## XP_005661078.1, caprin-1, Sus scrofa

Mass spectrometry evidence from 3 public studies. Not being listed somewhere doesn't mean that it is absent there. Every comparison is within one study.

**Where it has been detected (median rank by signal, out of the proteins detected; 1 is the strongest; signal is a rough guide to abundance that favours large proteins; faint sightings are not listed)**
muscle satellite cells	#590 of 2700 (1 study)
heart	#930 of 1700 (1 study)
skeletal muscle	#1000 of 1800 (2 studies, 980 to 1100)
skeletal muscle (upper arm)	#1100 of 1600 (1 study)
skeletal muscle (thigh)	#1200 of 1700 (1 study)